thiE (Thiamine-phosphate synthase), Escherichia coli

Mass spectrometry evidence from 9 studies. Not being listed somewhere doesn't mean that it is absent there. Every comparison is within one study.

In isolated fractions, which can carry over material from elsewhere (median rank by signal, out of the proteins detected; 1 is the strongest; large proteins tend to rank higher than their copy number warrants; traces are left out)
• cultured cells, insoluble fraction: no. 320 of 2200 (1 study)
• cultured cells, membranes: no. 340 of 1300 (1 study)
• cultured cells, soluble fraction: no. 460 of 2100 (1 study)

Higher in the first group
• aerobic vs anaerobic growth, wild type [uropathogenic Escherichia coli CFT073 cells grown in MOPS glucose minimal medium]: 2.2× (n=3)
• aerobic vs anaerobic growth, wild type [Escherichia coli K-12 MG1655 cells grown in MOPS glucose minimal medium]: 1.6× (n=3)
• sdsR deletion vs wild type [Escherichia coli K-12 MG1655 cells grown in Gutnick minimal medium and nitrogen-starved for 24 h]: 1.3× (n=3)
• K4M-derived strains (cnFDH) vs K4e parent (psFDH), during mevalonate production [formatotrophic engineered Escherichia coli strains carrying a mevalonate pathway plasmid, grown on formate and glucose]: 2.3× (n=4)
• corramycin (0.125x MIC) vs DMSO [Escherichia coli ATCC 25922 cells grown in LB to early stationary phase]: 1.9× (n=4)
• K4M* strain vs K4e parental strain, during mevalonate production [engineered formatotrophic Escherichia coli K4 strains carrying the mevalonate pathway plasmid]: 2.3× (n=4)
• evolved K4Me1 vs K4e parental strain, during mevalonate production [engineered formatotrophic Escherichia coli K4 strains carrying the mevalonate pathway plasmid]: 1.8× (n=4)
• evolved K4Me2 vs K4e parental strain, during mevalonate production [engineered formatotrophic Escherichia coli K4 strains carrying the mevalonate pathway plasmid]: 2.9× (n=4)
• Resc4 expression vs natural metC expression [soluble fraction of E. coli delta metC cells grown in minimal medium to stationary phase]: 2.6× (n=3)

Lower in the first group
• nitroxoline-resistant mutant M10 vs wild type [Escherichia coli ATCC 25922 grown to early stationary phase in Mueller-Hinton broth]: 3.1× (n=4)
• 0.05 mM IPTG vs no IPTG, phaB plasmid [engineered E. coli strain MX203 cultures]: 2.2× (n=3)
• 0.5 mM IPTG vs no IPTG, phaB plasmid [engineered E. coli strain MX203 cultures]: 2.1× (n=3)

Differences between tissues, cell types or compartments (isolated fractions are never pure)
• outer membrane vesicles vs parent whole bacteria [Escherichia coli cultured cells]: 2.1× higher (n=3)